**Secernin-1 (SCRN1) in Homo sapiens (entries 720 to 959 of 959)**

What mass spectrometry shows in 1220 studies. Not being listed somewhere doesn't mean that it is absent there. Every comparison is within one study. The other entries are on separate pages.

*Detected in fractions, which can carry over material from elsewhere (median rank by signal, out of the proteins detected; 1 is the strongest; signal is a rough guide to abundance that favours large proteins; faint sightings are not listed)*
angular gyrus, Sarkosyl-soluble fraction  rank 390 of 4000 (1 study)
iPSC-derived cortical neurons, insoluble fraction  rank 370 of 3200 (1 study)
brain white matter, myelin  rank 460 of 4600 (1 study)
KE-37 cells, centrosomes  rank 380 of 3000 (1 study)
substantia nigra, neuromelanin granules  rank 300 of 1800 (1 study)
prefrontal cortex, large extracellular vesicles  rank 230 of 1100 (1 study)
seminal plasma, extracellular vesicles  rank 340 of 2200 (1 study)
MDA-MB-231 cells, culture medium  rank 390 of 3000 (1 study)
brain microvascular endothelial cells, culture medium  rank 300 of 1700 (1 study)
brain, extracellular vesicles  rank 390 of 2400 (2 studies, 380 to 400)
virions (Human betaherpesvirus 5 with Homo sapiens)  rank 420 of 2800 (1 study)
retina, extracellular vesicles  rank 290 of 1300 (1 study)
iPSC-derived astrocytes, extracellular vesicles  rank 520 of 3600 (1 study)
myotubes, culture medium  rank 440 of 2500 (1 study)
HNSCC cell lines, culture medium  rank 510 of 3000 (1 study)
BxPC-3 cells, culture medium  rank 480 of 2600 (1 study)
colorectal cancer cell lines, culture medium  rank 610 of 4100 (1 study)
hippocampus, RIPA buffer extract  rank 650 of 4200 (1 study)
cerebral cortex, sarkosyl-insoluble fraction  rank 440 of 1800 (1 study)
pancreatic cancer cell lines, cell surface  rank 650 of 3600 (1 study)
HS-5 cells, culture medium  rank 480 of 1900 (1 study)
iPSC-derived astrocytes, extracellular vesicles (Homo sapiens with JC polyomavirus)  rank 700 of 3600 (1 study)
HPDE cells, culture medium  rank 520 of 2000 (1 study)
SUIT-2 cells, culture medium  rank 510 of 1900 (1 study)
HEK293F cells, cytoplasm  rank 920 of 5700 (1 study)
PANC-1 cells, culture medium  rank 660 of 2800 (1 study)
foreskin fibroblasts, cytoplasm  rank 970 of 5900 (1 study)
HEK293F cells, cytosol  rank 680 of 2900 (1 study)
lung cancer cell lines, culture medium  rank 810 of 4100 (1 study)
neuroblastoma xenograft, plasma membrane  rank 840 of 4400 (1 study)
pancreatic stellate cells, culture medium  rank 590 of 2100 (1 study)
IMR-90 cells, insoluble fraction  rank 1100 of 7300 (1 study)
glioblastoma cells, culture medium  rank 630 of 2300 (1 study)
cancer-associated fibroblasts, culture medium  rank 880 of 4100 (1 study)
HCT116 cells, cytoplasm  rank 750 of 3000 (2 studies, 620 to 890)
16HBE14o- cells, microvesicles  rank 850 of 3800 (1 study)
Huh7 cells, cytoplasm  rank 1100 of 5700 (1 study)
pancreatic cancer cell lines, culture medium  rank 910 of 4100 (1 study)
fetal cortex cerebroids, soluble ECM fraction  rank 750 of 2800 (1 study)
engineered vascular tissue, soluble extract  rank 1300 of 8100 (1 study)
angular gyrus, sarkosyl-insoluble fraction  rank 1300 of 7500 (1 study)
NBL-S cells, plasma membrane  rank 1000 of 4800 (1 study)
pancreatic ductal adenocarcinoma cells, secretome  rank 840 of 3100 (1 study)
NB-EBC1 cells, plasma membrane  rank 1100 of 5000 (1 study)
Expi293F cells, extracellular vesicles  rank 830 of 2900 (1 study)
vascular smooth muscle cells, extracellular vesicles  rank 980 of 3900 (1 study)
HBEC34-KT cells, culture medium  rank 1100 of 5000 (1 study)
HEK293 cells, cytosol  rank 940 of 3500 (1 study)
MDA-MB-231 cells, membranes  rank 1100 of 4300 (1 study)
NLF cells, plasma membrane  rank 1100 of 4300 (1 study)
LAPC-4 cells, extracellular vesicles  rank 1400 of 5600 (1 study)
NGP cells, plasma membrane  rank 1400 of 5500 (1 study)
HEK293 cells, soluble fraction  rank 1300 of 4300 (1 study)
naive pluripotent stem cells, chromatin  rank 1600 of 5600 (1 study)
engineered vascular tissue, ECM-enriched extract (guanidine)  rank 2200 of 7800 (1 study)

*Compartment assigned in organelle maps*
cytosol  U2OS cells, NCI-H1568 cells, NCI-H1975 cells, NCI-H2009 cells, Flp-In 293 cells, HFFF2 cells, HEK293 cells, SGBS adipocytes, SGBS preadipocytes, iNeurons, iPSC-CMs, CFBE41o- cells, A549 cells
dense cytosol  MRC-5 cells, fibroblasts

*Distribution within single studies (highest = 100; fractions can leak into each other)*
autonomic ganglia cancer cell lines 100, pleura cancer cell lines 91, endometrium cancer cell lines 59, central nervous system cancer cell lines 57, down to haematopoietic and lymphoid cancer cell lines 11
MDA-MB-157 cells 100, HCC1419 cells 78, T47D cells 61, MCF7 cells 58, down to HCC38 cells 35
cortical neurons 100, neural progenitor cells 45, induced pluripotent stem cells 12
hepatic stellate cells 100, liver sinusoidal endothelial cells 31, Kupffer cells 8
foreskin fibroblasts 100, induced pluripotent stem cells 68, embryoid bodies 57
induced pluripotent stem cells 100, HT-29 cells 30, RKO cells 4
ACHN cells 100, ECRF24 cells 89, Caki-1 cells 74, Caki-2 cells 14
KG-1a cells 100, SKM-1 cells 80, SET-2 cells 79, SD-1 cells 77, down to THP-1 cells 1
A375 cells 100, SK-MEL-1 cells 91, RPMI-7951 cells 80, SH-4 cells 58, down to SK-MEL-3 cells 7
KARPAS-45 cells 100, COG-LL-356h cells 92, CCRF-SB cells 68, Jurkat cells 67, down to COG-LL-394h cells 2
TT cells 100, COR-L24 cells 71, SU.86.86 cells 32, KYSE-270 cells 20
dorsal subventricular zone 100, subplate 44, lateral ganglionic eminence 33, striatum 29, down to cerebellar cortex 19
SK-N-AS cells 100, CAL-33 cells 49, HEK293T cells 18, Jurkat cells 16
RPE1 cells 100, U2OS cells 100, HCT116 cells 37, HEK293T cells 26
SNU-182 cells 100, Hep3B cells 74, PLC/PRF/5 cells 68, PH5CH hepatocytes 65, down to SNU-387 cells 21
BLM cells 100, LPS141 cells 83, MCF7 cells 76, A431 cells 65, down to Jurkat cells 28
U266 cells extracellular vesicles 100, H929 cells extracellular vesicles 1
HPAC cells 100, PANC-1 cells 97, SW1990 cells 97, Panc 10.05 cells 76, down to MIA PaCa-2 cells 11
U2OS cells 100, HepG2 cells 85, GAMG cells 58, HEK293 cells 32, down to K562 cells 2
SNU-182 cells 100, Hep3B cells 74, PH5CH-LTm cells 73, PLC/PRF/5 cells 68, down to SNU-387 cells 21
NCI-H1975 cells culture medium 100, NCI-H23 cells culture medium 95, NCI-H1437 cells culture medium 43
pancreatic stellate cells 100, PANC-1 and stellate cell co-culture 45, PANC-1 cells 35
pancreatic stellate cells 100, PANC-1 and stellate cell co-culture 41, PANC-1 cells 34
CaOV3 cells 100, ES-2 cells 75, KURAMOCHI cells 54, NIH:OVCAR-3 cells 53, down to SK-OV-3 cells 28
fractions of neural stem cells: cytosol 100, whole 73, nucleus 21
MDA-MB-231 cells 100, BT-549 cells 35, MCF10A cells 12
fractions of HEK293T cells: SEC61b-positive ER membrane vesicles 100, whole 48, microsomes 33
fractions of MDA-MB-231 cells: motile vesicles 100, blebbisomes 93, large extracellular vesicles 64, small extracellular vesicles 48

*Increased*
PTGES3 CRISPRi knockdown vs control sgRNA [human 22Rv1 prostate cancer cells expressing CRISPRi]: 1.8-fold (n=3)
quiescent (G0) vs cycling (G1) [human acute myeloid leukemia cells sorted by cell-cycle state]: 1.8-fold (n=3)
SARS-CoV-2 infection vs mock [primary human brain astrocytes cultured from healthy cortical tissue]: 1.3-fold (n=3)
BT-549 triple-negative breast cancer cells vs non-tumorigenic MCF-10A cells [human BT-549 breast cancer cells vs human MCF-10A breast epithelial cells]: 2.9-fold (n=9)
SARS-CoV-2 infection (24 h) vs mock [human Calu-3 cells]: 2.5-fold (n=3)
day 43 vs day 0 of differentiation [human cerebral organoids derived from stem cells]: 1.9-fold (n=4)
day 70 vs day 0 of differentiation [human cerebral organoids derived from stem cells]: 2.7-fold (n=4)
day 120 vs day 0 of differentiation [human cerebral organoids derived from stem cells]: 3.1-fold (n=4)
colorectal cancer vs adenoma [colorectal carcinoma tissue vs colorectal adenoma tissue]: 2.2-fold (n=30)
neurons vs neural progenitor cells [cortical neurons differentiated from human induced pluripotent stem cells vs neural progenitor cells differentiated from human induced pluripotent stem cells]: 2.1-fold (n=6)
cortical organoids (IDMA medium) vs undifferentiated iPSCs [10-week cortical organoids differentiated from human induced pluripotent stem cells vs human induced pluripotent stem cells (UCLiOO017-A-1 line)]: 20-fold (n=3)
cortical organoids (BrainPhys medium) vs undifferentiated iPSCs [10-week cortical organoids differentiated from human induced pluripotent stem cells vs human induced pluripotent stem cells (UCLiOO017-A-1 line)]: 19-fold (n=3)
3D bioreactor vs 2D plate culture, supermeres [conditioned medium of human DiFi colorectal cancer cells]: 8.5-fold (n=3)
embryoid body differentiation vs undifferentiated stem cells [embryoid bodies differentiated from human H9 embryonic stem cells vs human H9 embryonic stem cells]: 1.3-fold (n=3)
Barrett's esophagus vs normal esophagus [esophageal biopsies from humans]: 2.6-fold (n=5)
YRDC knockdown vs control knockdown, both in high threonine medium [human GSC456 glioblastoma stem cells]: 1.3-fold (n=4)
IFNα2a vs untreated, in USP18 knockout [human HAP1 cells]: 1.7-fold (n=3)
gefitinib-resistant HCC827/GR vs parental HCC827 [human HCC827 lung adenocarcinoma cells]: 2.2-fold (n=3)
COX6B1 knockout vs wild type [human HEK293 cells]: 1.7-fold (n=3)
ATP5F1B knockout vs wild type [human HEK293 cells]: 1.6-fold (n=3)
chronic heat stress 39 °C for 4 days vs 37 °C, Hsp90α knockout [human HEK293T cells]: 1.5-fold (n=3)
LYSET knockout vs wild type [lysosomes purified from human HEK293T cells]: 2.1-fold (n=3)
HNF4A SUMO consensus motif mutant (K365R, D367A) vs wild type, at day 9 [hepatic progenitor cells (day 9 of differentiation) derived from human embryonic stem cells]: 1.9-fold (n=4)
tangle-bearing neurons from Alzheimer's disease vs control neurons [laser-microdissected hippocampal neurons (CA1 and subiculum) from post-mortem human brain]: 2.4-fold (n=11)
Ngn2-induced neurons (18 days) vs hiPSCs [human hiPSC-derived Ngn2-induced neurons vs human hiPSCs]: 19-fold (n=2)
differentiation time point 10 vs time point 1 [human iPSC-derived NGN2-induced glutamatergic neurons]: 4.8-fold (n=2)
day 1 vs day 0 of neuronal differentiation [H9 human embryonic stem cells differentiating into induced neurons by NGN2 induction]: 1.4-fold (n=2)
day 2 vs day 0 of neuronal differentiation [H9 human embryonic stem cells differentiating into induced neurons by NGN2 induction]: 2-fold (n=2)
day 4 vs day 0 of neuronal differentiation [H9 human embryonic stem cells differentiating into induced neurons by NGN2 induction]: 2-fold (n=2)
day 6 vs day 0 of neuronal differentiation [H9 human embryonic stem cells differentiating into induced neurons by NGN2 induction]: 1.8-fold (n=2); this study has 3 more such comparisons
9 days of differentiation vs undifferentiated iPSCs [human iPSC-derived NGN2-induced glial-free excitatory neurons (igNeurons) differentiated from iPSCs]: 25-fold (n=3)
day 40 neurons vs undifferentiated iPSCs [human iPSC-derived NGN2-induced glial-free excitatory neurons (igNeurons) differentiated from iPSCs]: 28-fold (n=3)
day 7 of neuronal induction vs undifferentiated iPSCs [human iPSC-derived cells carrying doxycycline-inducible NGN2, cultured feeder-free]: 6.3-fold (n=3)
day 14 of neuronal induction vs undifferentiated iPSCs [human iPSC-derived cells carrying doxycycline-inducible NGN2, cultured feeder-free]: 7-fold (n=3)
day 60 vs day 5 of maturation, wild type [human iPSC-derived cardiomyocytes]: 2.6-fold (n=3)
day 60 vs day 5 of maturation, cTnC D65A mutant [human iPSC-derived cardiomyocytes]: 3.1-fold (n=3)
iPSC-derived endothelial cells (day 21) vs undifferentiated iPSCs [human iPSC-derived endothelial cells vs human induced pluripotent stem cells]: 3.9-fold (n=3)
day 3 of neuronal differentiation vs undifferentiated iPSCs [human KOLF2.1J iPSCs differentiated into neurons in culture]: 3.7-fold (n=5)
day 7 of neuronal differentiation vs undifferentiated iPSCs [human KOLF2.1J iPSCs differentiated into neurons in culture]: 6.3-fold (n=5)
day 10 of neuronal differentiation vs undifferentiated iPSCs [human KOLF2.1J iPSCs differentiated into neurons in culture]: 9.3-fold (n=5)
day 14 of neuronal differentiation vs undifferentiated iPSCs [human KOLF2.1J iPSCs differentiated into neurons in culture]: 11-fold (n=5); this study has 2 more such comparisons
day 3 vs day 0 of doxycycline-induced NGN3 differentiation [human NGN3-inducible iPSC-derived neurons (NGN3m line) differentiated in culture]: 1.7-fold (n=3)
day 5 vs day 0 of doxycycline-induced NGN3 differentiation [human NGN3-inducible iPSC-derived neurons (NGN3m line) differentiated in culture]: 2.4-fold (n=3)
day 4 of differentiation vs day 0 iPSCs [human Ff-I01 iPSCs differentiated into hepatocyte-like cells in 2D culture]: 2.5-fold (n=2)
day 7 of differentiation vs day 0 iPSCs [human Ff-I01 iPSCs differentiated into hepatocyte-like cells in 2D culture]: 1.5-fold (n=3)
apical-out suspension culture vs Matrigel culture, both in differentiation medium for 6 days [human jejunal enteroids derived from adult stem cells]: 1.6-fold (n=4)
chromophobe renal cell carcinoma tumour vs adjacent healthy kidney tissue [adjacent non-tumour kidney tissue from patients with chromophobe renal cell carcinoma]: 4.9-fold (n=10)
severe alcohol-related hepatitis vs healthy liver [RIPA-soluble protein fraction of human liver tissue]: 2.7-fold (n=11)
day 15 of differentiation vs day 0, wild type [human LUHMES cells differentiated towards neurons in culture]: 15-fold (n=3)
TGF-β1 (10 days) vs untreated [human MCF10A cells]: 1.4-fold (n=2)
long-term estrogen-deprived (LTED) vs parental, both serum-starved and unstimulated [human MCF7 breast cancer cells]: 1.7-fold (n=3)
long-term estrogen-deprived (LTED) cells in their own estrogen-free medium vs parental cells in normal medium [human MCF7 breast cancer cells]: 1.9-fold (n=3)
palbociclib (7 days) vs DMSO, in serum-containing medium [human MDA-MB-231 breast cancer cells]: 1.6-fold (n=2)
palbociclib (7 days) vs DMSO, serum-free medium for the last 24 h [human MDA-MB-231 breast cancer cells]: 1.5-fold (n=3)
palbociclib (7 days) vs DMSO [serum-free culture medium of human MDA-MB-231 breast cancer cells]: 1.4-fold (n=3)
MDA-MB-231 triple-negative breast cancer cells vs non-tumorigenic MCF-10A cells [human MDA-MB-231 breast cancer cells vs human MCF-10A breast epithelial cells]: 8.1-fold (n=9)
PMA (96 h) vs untreated [human MO3.13 oligodendroglial cell line]: 1.8-fold (n=3)
PMA vs untreated [human MO3.13 oligodendroglial cell line]: 1.7-fold (n=3)
M1 polarization (LPS + IFN-gamma) vs M2 polarization (IL-4 + IL-13) [in vitro polarized macrophages derived from blood monocytes of healthy donors]: 1.9-fold (n=3)
differentiation time point 10 vs time point 1 [human iPSC-derived patterned motor neurons]: 3.2-fold (n=2)
ONECUT2 induction with doxycycline vs uninduced [human NCI-H510 small cell lung cancer cells with doxycycline-inducible ONECUT2]: 2.1-fold (n=4)
neural progenitor cells vs pluripotent stem cells [neural progenitor cells differentiated from human induced pluripotent stem cells vs human induced pluripotent stem cells]: 4-fold (n=6)
3D neurosphere culture vs 2D monolayer culture [iPSC-derived neural stem cells from human donors]: 1.4-fold (n=5)
day 21 neural stem cells vs day 0 iPSCs [3D neural stem cell spheroids derived from human SBAD2 iPSCs by neural induction vs human SBAD2 induced pluripotent stem cells]: 1.9-fold (n=5)
day 120 vs day 40 in hSYN1::dTomato+ neurons [hSYN1::dTomato-positive cells FACS-sorted from telencephalic organoids grown from human H9 dual reporter stem cells]: 1.3-fold (n=3)
RMC-7977 (168 h) vs DMSO [human PANC-1 pancreatic cancer cells]: 1.6-fold (n=3)
STAU1 knockdown vs control [human RD embryonal rhabdomyosarcoma cells]: 2.3-fold (n=3)
day 3 vs day 0 of neuronal induction, 2D culture [human ReNcell neural stem cells differentiated into neurons]: 1.7-fold (n=2)
day 8 vs day 0 of neuronal induction, 2D culture [human ReNcell neural stem cells differentiated into neurons]: 2.2-fold (n=2)
day 18 vs day 0 of neuronal induction, 2D culture [human ReNcell neural stem cells differentiated into neurons]: 2.2-fold (n=2)
day 8 vs day 0 of neuronal induction, 3D culture [human ReNcell neural stem cells differentiated into neurons]: 1.4-fold (n=2)
day 18 vs day 0 of neuronal induction, 3D culture [human ReNcell neural stem cells differentiated into neurons]: 1.5-fold (n=2)
FLCN knockout vs FLCN wild-type [human RPTEC/TERT1 renal proximal tubular epithelial cells]: 1.7-fold (n=3)
10 µM TBBPA vs DMSO (8 days) [in vitro differentiated human SGBS adipocytes]: 1.9-fold (n=4)
differentiated vs undifferentiated, wild type [human SH-SY5Y neuroblastoma cells]: 1.9-fold (n=3)
FT671 vs DMSO, undifferentiated [human SH-SY5Y neuroblastoma cells]: 1.9-fold (n=3)
4 days vs 0 min of differentiation [human pluripotent stem cells differentiating into cerebral organoids]: 1.7-fold (n=4)
8 days vs 0 min of differentiation [human pluripotent stem cells differentiating into cerebral organoids]: 3-fold (n=4)
day 60 vs day 40 [intact dorsal forebrain-enriched telencephalic organoids grown from human H9 embryonic stem cells]: 1.4-fold (n=3)

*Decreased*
22Rv1 prostate cancer cells vs benign RWPE-1 cells, both in MEM [human 22Rv1 prostate cancer cells vs human RWPE-1 benign prostate epithelial cells]: 4.7-fold (n=3)
actinomycin D + nutlin-3a vs untreated [human A549 lung carcinoma cells (lysate)]: 2-fold (n=3)
EBV infection (2 days) vs uninfected [primary B cells isolated from human peripheral blood and cultured]: 2.1-fold (n=3)
EBV infection (4 days) vs uninfected [primary B cells isolated from human peripheral blood and cultured]: 3.6-fold (n=3)
EBV infection (7 days) vs uninfected [primary B cells isolated from human peripheral blood and cultured]: 3.6-fold (n=3)
EBV infection (14 days) vs uninfected [primary B cells isolated from human peripheral blood and cultured]: 3.2-fold (n=3)
EBV infection (28 days) vs uninfected [primary B cells isolated from human peripheral blood and cultured]: 2.2-fold (n=3)
adipogenic differentiation (14 days) vs undifferentiated [human bone marrow-derived mesenchymal stromal cells expanded in culture]: 2.3-fold (n=5)
schizophrenia patient-derived vs healthy control-derived [cerebral organoids (35-40 days in vitro) differentiated from human induced pluripotent stem cells]: 1.4-fold (n=8)
rosiglitazone vs solvent control [adipocytes differentiated in culture from stromal vascular fraction cells of human subcutaneous adipose tissue]: 1.6-fold (n=7)
cerebral amyloid angiopathy vs non-demented controls (Braak 0-3) [frontal cortex tissue homogenates from human donors]: 1.5-fold (n=5)
MG132 (from 2 h after infection) vs no MG132, in vaccinia virus infection at 12 h [human HFFF-TERT fibroblasts]: 1.5-fold (n=3)
PHLDA1 silencing vs control shRNA [human IMR-32 neuroblastoma cells stably transduced with shRNA lentivirus]: 2.3-fold (n=5)
iPSC 201B7 vs parental dermal fibroblasts [human induced pluripotent stem cells 201B7 vs human dermal fibroblasts HDF1388 in culture]: 3.3-fold (n=3)
aneurysm tissue without thrombus vs control aorta [infrarenal abdominal aorta tissue from human adults]: 3.6-fold (n=5)
JC polyomavirus infection (day 28) vs mock infection [small extracellular vesicles from the supernatant of human iPSC-derived astrocytes]: 1.9-fold (n=4)
HSV-1 (MOI 1, 5 days) vs mock infection [human iPSC-derived (KOLF2.1J) neurons differentiated for 21 days]: 1.5-fold (n=3)
day 17 of differentiation vs day 0 iPSCs [human Ff-I01 iPSCs differentiated into hepatocyte-like cells in 2D culture]: 1.7-fold (n=2)
basal-out suspension culture vs Matrigel culture, both in differentiation medium for 6 days [human jejunal enteroids derived from adult stem cells]: 1.7-fold (n=4)
differentiation day 4 (96 h) vs proliferating myoblasts (day -1) [immortalized human KM155C25 skeletal muscle satellite cells]: 1.5-fold (n=3)
hepatocellular carcinoma vs intrahepatic cholangiocarcinoma on normal liver [fresh-frozen tumour tissue from patients with liver or bile duct cancers]: 15-fold (n=6)
LNCaP prostate cancer cells vs benign RWPE-1 cells, both in MEM [human LNCaP prostate cancer cells vs human RWPE-1 benign prostate epithelial cells]: 12-fold (n=3)
cisplatin-resistant vs cisplatin-sensitive [human MDA-MB-231 triple-negative breast cancer cells]: 1.6-fold (n=3)
cisplatin-resistant vs cisplatin-sensitive [human MDA-MB-231 triple-negative breast cancer cells]: 1.8-fold (n=3)
CAF-induced MDSC vs immature dendritic cells [monocyte-derived myeloid cells from healthy human blood donors]: 5-fold (n=3)
TGFb1 (20 ng/ml, 5 h) vs untreated, both with control siRNA [conditioned medium of immortalized Duchenne muscular dystrophy human myotubes]: 1.8-fold (n=3)
KANSL2 overexpression vs empty-vector control [human NCI-H929 multiple myeloma cells]: 1.5-fold (n=4)
5 uM brequinar (24 h) vs DMSO [human PaTu-8902 pancreatic cancer cells]: 1.5-fold (n=3)
7 days after wounding vs 1 day after wounding [full-thickness skin biopsies from leg wounds of healthy older adults]: 1.6-fold (n=14)
leiomyosarcoma vs undifferentiated pleomorphic sarcoma [formalin-fixed paraffin-embedded soft tissue sarcoma tumours from patients]: 1.5-fold (n=10)
2% DMSO vs N2B27 medium without DMSO [human naive pluripotent stem cells differentiated in 2D culture toward trophectoderm]: 1.5-fold
olaparib vs DMSO, both ARH3 knockout with 90 min H2O2 [chromatin fraction of human U2OS ARH3 knockout cells]: 1.6-fold (n=4)

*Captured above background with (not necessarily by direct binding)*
APEX2-ULK1 vs APEX2 alone, both with non-targeting siRNA [APEX2 proximity-labelling streptavidin pull-downs from human HEK293 Flp-In T-REx cells]: 4.1-fold (n=3)
APEX2-ULK1 vs APEX2 alone, both with FIP200 siRNA [APEX2 proximity-labelling streptavidin pull-downs from human HEK293 Flp-In T-REx cells]: 4.6-fold (n=3)
3D spheroids (tumor-initiating cell enriched) vs 2D culture [human L3.6pl pancreatic cancer cells]: 1.5-fold (n=2)
TLR7 probe vs IgG control [streptavidin pull-downs of cell-surface proximity-labelled human MEL562 melanoma cells]: 15-fold (n=3)
GFP-FAM111A wild type with doxycycline vs no doxycycline [GFP-Trap pull-downs from human U2OS cells with doxycycline-inducible GFP-FAM111 constructs]: quantified only in FAM111A WT (n=3)
APEX2-ULK1 wild type vs APEX2 alone, both tethered to mitochondria [APEX2 proximity-labelling streptavidin pull-downs from human U2OS Flp-In T-REx cells expressing mitochondria-anchored FRB-FIS1]: 5.3-fold (n=3)

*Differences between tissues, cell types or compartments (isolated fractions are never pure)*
primary adipocytes vs stromal vascular fraction [Homo sapiens]: 1.7-fold lower (n=7)
anion exchange early peak vs protein extract [guanidine-HCl extracts of thoracic aortic aneurysm tissue from patients]: 4.2-fold higher (n=3)
anion exchange late peak vs early peak [guanidine-HCl extracts of thoracic aortic aneurysm tissue from patients]: 2.3-fold lower (n=3)
heparin cation exchange peak vs protein extract [guanidine-HCl extracts of thoracic aortic aneurysm tissue from patients]: 3.1-fold lower (n=4)
CAF secretome vs colorectal cancer cell secretome [Homo sapiens culture medium]: 1.5-fold lower (n=9)
MAIT cells vs non-MAIT CD3+ T cells [FACS-sorted T cell populations from peripheral blood of healthy adult volunteers]: 20-fold higher (n=3)
nucleus vs cytosol, resting cells [Homo sapiens CD4+ T cells]: 5.3-fold lower (n=3)
membrane/organelle fraction vs cytosol, resting cells [Homo sapiens CD4+ T cells]: 3.4-fold lower (n=3)
isolated cerebral vessels vs bulk cortical tissue [cortical brain tissue of healthy adult humans]: 13-fold lower (n=4)
DCX-YFP high vs DCX-YFP negative cells, time point 1 [FACS-sorted cells from human cerebral organoids carrying a DCX-YFP reporter]: 1.9-fold higher (n=3)
cultured fibroblasts vs cultured keratinocytes [Homo sapiens]: 3.5-fold higher (n=5)
dorsal subventricular zone vs cerebral cortex [formalin-fixed paraffin-embedded mid-gestation human fetal brain tissue (14-16 gestational weeks)]: 4-fold higher (n=6)
fibroblasts vs iPSCs [Homo sapiens]: 1.5-fold higher (n=3)
foreskin fibroblasts vs H9 embryonic stem cells [Homo sapiens]: 1.4-fold higher (n=3)
nuclear vs cytoplasmic fraction, mock-infected [Homo sapiens foreskin fibroblasts]: 6.5-fold lower (n=3)
nuclear fraction vs cytoplasmic fraction [Homo sapiens HEK293F cells]: quantified only in cytoplasm input (n=4)
microsomes vs cell lysate [human HEK293T cells expressing cleavable epitope-tagged SEC61b]: 1.5-fold lower (n=3)
hepatic stellate cells vs hepatocytes [Homo sapiens]: quantified only in Stellate cells (n=3)
HT-29 cells vs iPSCs [Homo sapiens]: 3.3-fold lower (n=3)
Huh-7 Lunet hepatoma cells vs HEK293 cells [Homo sapiens]: 2.1-fold higher (n=4)
HUVECs vs iPSCs [Homo sapiens]: 3.4-fold higher (n=3)
hiPS cells vs HEK293 cells, both carrying inducible KRAB-dCas9 [Homo sapiens]: 3.3-fold higher (n=3)
KURAMOCHI vs CAOV3 cells [Homo sapiens]: 1.9-fold lower (n=6)
CD44-negative GLAST-negative oligodendrocyte-like cells vs CD44-positive GLAST-positive astrocyte-like cells [sorted cells of the IDH1-mutant astrocytoma-derived line LGG275 after growth factor withdrawal]: 1.8-fold lower (n=3)
MCF-7 vs HEK293 cells [Homo sapiens]: 1.7-fold higher (n=3)
MoVes vs small EVs [extracellular vesicles from human MDA-MB-231 breast cancer cells]: 2.1-fold higher (n=3)
nucleus vs whole cell input [human neural stem cells]: 3.4-fold lower (n=4)
nucleus vs cytosol [human neural stem cells]: 4.5-fold lower (n=4)
ductal organoids vs exocrine tissue [Homo sapiens]: 4.7-fold lower (n=2)
islets vs exocrine tissue, non-pregnant [Homo sapiens]: 2.1-fold higher (n=6)
RKO cells vs iPSCs [Homo sapiens]: 26-fold lower (n=3)
tumor cell compartment vs stroma compartment, primary tumor [Homo sapiens]: 3.1-fold higher (n=12)
extruded nanovesicles vs whole cell lysate [Homo sapiens trophectoderm stem cells]: 3-fold lower (n=5)
whole adipose tissue vs stromal vascular fraction [Homo sapiens]: 1.6-fold lower (n=7)
purified myelin vs white matter homogenate [Homo sapiens white matter]: 3.5-fold lower (n=2)
white matter vs cortex in control brain [laser-microdissected formalin-fixed post-mortem human brain tissue]: 1.6-fold higher (n=3)

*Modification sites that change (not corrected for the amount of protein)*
S248 phosphorylation (Q12765): 10% serum (10 min) vs untreated [human ML-1 cells]: 4.5-fold lower (n=4)
T195 phosphorylation (Q12765): 10% serum (10 min) vs untreated [human ML-1 cells]: 12-fold higher (n=4)